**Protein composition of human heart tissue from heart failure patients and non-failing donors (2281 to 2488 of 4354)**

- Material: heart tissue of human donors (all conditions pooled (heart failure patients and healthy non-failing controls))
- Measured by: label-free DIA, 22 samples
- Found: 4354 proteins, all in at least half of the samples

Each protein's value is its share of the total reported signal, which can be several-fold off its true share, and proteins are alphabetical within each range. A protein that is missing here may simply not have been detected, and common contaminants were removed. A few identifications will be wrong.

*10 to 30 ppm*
Gene name	Protein name
AAK1	AP2-associated protein kinase 1
AARSD1	Alanyl-tRNA editing protein Aarsd1
ABCA8	ABC-type organic anion transporter ABCA8
ABLIM2	Actin-binding LIM protein 2
ACAD11	Acyl-CoA dehydrogenase family member 11
ADI1	Acireductone dioxygenase
AGO1	Protein argonaute-1
AGO3	Protein argonaute-3
AHCYL1	S-adenosylhomocysteine hydrolase-like protein 1
AIMP2	Aminoacyl tRNA synthase complex-interacting multifunctional protein 2
AP1B1	AP-1 complex subunit beta-1
AP1M1	AP-1 complex subunit mu-1
AP2A2	AP-2 complex subunit alpha-2
APOA2	Apolipoprotein A-II
ARHGEF7	Rho guanine nucleotide exchange factor 7
AS3MT	Arsenite methyltransferase
ATP5MC1/ATP5MC3/ATP5MC2	ATP synthase F(0) complex subunit C1, mitochondrial
ATP6V1E1	V-type proton ATPase subunit E 1
BLMH	Bleomycin hydrolase
BROX	BRO1 domain-containing protein BROX
BTF3L4	Transcription factor BTF3 homolog 4
C1R	Complement C1r subcomponent
C2	Complement C2
C8A	Complement component C8 alpha chain
CAV2	Caveolin-2
CCDC90B	Coiled-coil domain-containing protein 90B, mitochondrial
CDH5	Cadherin-5
CDV3	Protein CDV3 homolog
CEBPZOS	Protein CEBPZOS
CHMP2B	Charged multivesicular body protein 2b
CHORDC1	Cysteine and histidine-rich domain-containing protein 1
CIAO3	Cytosolic iron-sulfur assembly component 3
CLCN7	H(+)/Cl(-) exchange transporter 7
CLPTM1	Putative lipid scramblase CLPTM1
CNN3	Calponin-3
CNRIP1	CB1 cannabinoid receptor-interacting protein 1
COL12A1	Collagen alpha-1(XII) chain
COL16A1	Collagen alpha-1(XVI) chain
COPS7A	COP9 signalosome complex subunit 7a
COX7B	Cytochrome c oxidase subunit 7B, mitochondrial
CSNK2B	Casein kinase II subunit beta
CTNND1	Catenin delta-1
CTSC	Dipeptidyl peptidase 1
CUL2	Cullin-2
CYTH3	Cytohesin-3
DAPK3	Death-associated protein kinase 3
DCAF8	DDB1- and CUL4-associated factor 8
DCPS	m7GpppX diphosphatase
DDRGK1	DDRGK domain-containing protein 1
DHRS1	Dehydrogenase/reductase SDR family member 1
DHRS7C	Dehydrogenase/reductase SDR family member 7C
DNAJB5	DnaJ homolog subfamily B member 5
DPM1	Dolichol-phosphate mannosyltransferase subunit 1
DPP9	Dipeptidyl peptidase 9
DPY19L1	Protein C-mannosyl-transferase DPY19L1
DYNC1LI2	Cytoplasmic dynein 1 light intermediate chain 2
DYNLL1	Dynein light chain 1, cytoplasmic
EIF1	Eukaryotic translation initiation factor 1
EIF1AX	Eukaryotic translation initiation factor 1A, X-chromosomal
EIF5B	Eukaryotic translation initiation factor 5B
ENG	Endoglin
ENOPH1	Enolase-phosphatase E1
ENTPD1	Ectonucleoside triphosphate diphosphohydrolase 1
ERH	Enhancer of rudimentary homolog
F10	Coagulation factor X
F12	Coagulation factor XII
FASN	Fatty acid synthase
FASTKD5	FAST kinase domain-containing protein 5, mitochondrial
FBXO40	F-box only protein 40
FGF1	Fibroblast growth factor 1
FMNL3	Formin-like protein 3
FNBP1L	Formin-binding protein 1-like
FNTB	Protein farnesyltransferase subunit beta
G3BP2	Ras GTPase-activating protein-binding protein 2
GALM	Galactose mutarotase
GATM	Glycine amidinotransferase, mitochondrial
GFUS	GDP-L-fucose synthase
GGCT	Gamma-glutamylcyclotransferase
GIMAP4	GTPase IMAP family member 4
GLRX3	Glutaredoxin-3
GMPPA	Mannose-1-phosphate guanylyltransferase regulatory subunit alpha
GNA13	Guanine nucleotide-binding protein subunit alpha-13
GRAMD4	GRAM domain-containing protein 4
GUK1	Guanylate kinase
H1-3	Histone H1.3
HAX1	HCLS1-associated protein X-1
HLA-DPB1	HLA class II histocompatibility antigen, DP beta 1 chain
HLA-DRA	HLA class II histocompatibility antigen, DR alpha chain
HUWE1	E3 ubiquitin-protein ligase HUWE1
IFITM1	Interferon-induced transmembrane protein 1
IGHA2	Immunoglobulin heavy constant alpha 2
IGKV1-39/IGKV1D-39	Immunoglobulin kappa variable 1-39
IGKV2D-24/IGKV2-24	Probable non-functional immunoglobulin kappa variable 2D-24
IGLV2-8	Immunoglobulin lambda variable 2-8
IGLV7-43	Immunoglobulin lambda variable 7-43
ISYNA1	Inositol-3-phosphate synthase 1
KDSR	3-ketodihydrosphingosine reductase
KIFBP	KIF-binding protein
KPNA1	Importin subunit alpha-5
KYAT1	Kynurenine--oxoglutarate transaminase 1
LAMTOR1	Ragulator complex protein LAMTOR1
LCP1	Plastin-2
LGALS8	Galectin-8
LHPP	Phospholysine phosphohistidine inorganic pyrophosphate phosphatase
LIAS	Lipoyl synthase, mitochondrial
LMAN2L	VIP36-like protein
LRMDA	Leucine-rich melanocyte differentiation-associated protein
LRRFIP2	Leucine-rich repeat flightless-interacting protein 2
LSM4	U6 snRNA-associated Sm-like protein LSm4
LYRM1	LYR motif-containing protein 1
MAP7D1	MAP7 domain-containing protein 1
MAPRE3	Microtubule-associated protein RP/EB family member 3
MAPT	Microtubule-associated protein tau
MARS1	Methionine--tRNA ligase, cytoplasmic
MCUR1	Mitochondrial calcium uniporter regulator 1
METTL17	Ribosome assembly protein METTL17, mitochondrial
MPO	Myeloperoxidase
MRAS	Ras-related protein M-Ras
MRC1	Macrophage mannose receptor 1
MRPL35	Large ribosomal subunit protein bL35m
MRPL37	Large ribosomal subunit protein mL37
MRPL45	Large ribosomal subunit protein mL45
MRPL46	Large ribosomal subunit protein mL46
MRPL48	Large ribosomal subunit protein mL48
MTDH	Protein LYRIC
MTFP1	Mitochondrial fission process protein 1
MYLK	Myosin light chain kinase, smooth muscle
NADK2	NAD kinase 2, mitochondrial
NAE1	NEDD8-activating enzyme E1 regulatory subunit
NAPG	Gamma-soluble NSF attachment protein
NARS2	Asparaginyl-tRNA synthetase
NDRG3	Protein NDRG3
NHERF2	Na(+)/H(+) exchange regulatory cofactor NHE-RF2
NSF	Vesicle-fusing ATPase
NT5C2	Cytosolic purine 5'-nucleotidase
NTPCR	Cancer-related nucleoside-triphosphatase
OMA1	Metalloendopeptidase OMA1, mitochondrial
P3H1	Prolyl 3-hydroxylase 1
PARVB	Beta-parvin
PCID2	PCI domain-containing protein 2
PGLS	6-phosphogluconolactonase
PGM2	Phosphopentomutase
PGM3	Phosphoacetylglucosamine mutase
PLCD1	1-phosphatidylinositol 4,5-bisphosphate phosphodiesterase delta-1
PLEKHA6	Pleckstrin homology domain-containing family A member 6
PPCS	Phosphopantothenate--cysteine ligase
PPIL3	Peptidyl-prolyl cis-trans isomerase-like 3
PPP1CA	Serine/threonine-protein phosphatase PP1-alpha catalytic subunit
PPP6C	Serine/threonine-protein phosphatase 6 catalytic subunit
PRPF19	Pre-mRNA-processing factor 19
PRTN3	Myeloblastin
PSMF1	Proteasome inhibitor PI31 subunit
PTPA	Serine/threonine-protein phosphatase 2A activator
PURB	Transcriptional regulator protein Pur-beta
PXN	Paxillin
RDH11	Retinol dehydrogenase 11
RHOT2	Mitochondrial Rho GTPase 2
RNASE4	Ribonuclease 4
RNF114	E3 ubiquitin-protein ligase RNF114
RPL37	Large ribosomal subunit protein eL37
RRBP1	Ribosome-binding protein 1
SCAMP2	Secretory carrier-associated membrane protein 2
SCFD1	Sec1 family domain-containing protein 1
SDHAF2	Succinate dehydrogenase assembly factor 2, mitochondrial
SEC24C	Protein transport protein Sec24C
SEC61B	Protein transport protein Sec61 subunit beta
SEC62	Translocation protein SEC62
SEMA3C	Semaphorin-3C
SFXN3	Sideroflexin-3
SGCE	Epsilon-sarcoglycan
SH3BGRL2	SH3 domain-binding glutamic acid-rich-like protein 2
SH3GL2	Endophilin-A1
SLC12A7	Solute carrier family 12 member 7
SNF8	Vacuolar-sorting protein SNF8
SNX27	Sorting nexin-27
SNX6	Sorting nexin-6
SNX9	Sorting nexin-9
SPAG9	C-Jun-amino-terminal kinase-interacting protein 4
SPCS3	Signal peptidase complex subunit 3
STAT1	Signal transducer and activator of transcription 1-alpha/beta
STAU1	Double-stranded RNA-binding protein Staufen homolog 1
STRN	Striatin
SURF1	Surfeit locus protein 1
TBC1D17	TBC1 domain family member 17
THY1	Thy-1 membrane glycoprotein
TIMM23	Mitochondrial import inner membrane translocase subunit Tim23
TM9SF3	Transmembrane 9 superfamily member 3
TM9SF4	Transmembrane 9 superfamily member 4
TMCO1	Calcium load-activated calcium channel
TMED7	Transmembrane emp24 domain-containing protein 7
TMEM186	Transmembrane protein 186
TMEM41B	Transmembrane protein 41B
TMX1	Thioredoxin-related transmembrane protein 1
TNPO1	Transportin-1
TNS2	Tensin-2
TOMM40L	Mitochondrial import receptor subunit TOM40B
TRA2A	Transformer-2 protein homolog alpha
TRIP10	Cdc42-interacting protein 4
TRIQK	Triple QxxK/R motif-containing protein
UBA6	Ubiquitin-like modifier-activating enzyme 6
UBE2H	Ubiquitin-conjugating enzyme E2 H
UCHL5	Ubiquitin carboxyl-terminal hydrolase isozyme L5
UPF1	Regulator of nonsense transcripts 1
VAMP3	Vesicle-associated membrane protein 3
VAMP7	Vesicle-associated membrane protein 7
WDR37	WD repeat-containing protein 37
WDR77	Methylosome protein WDR77
YARS1	Tyrosine--tRNA ligase, cytoplasmic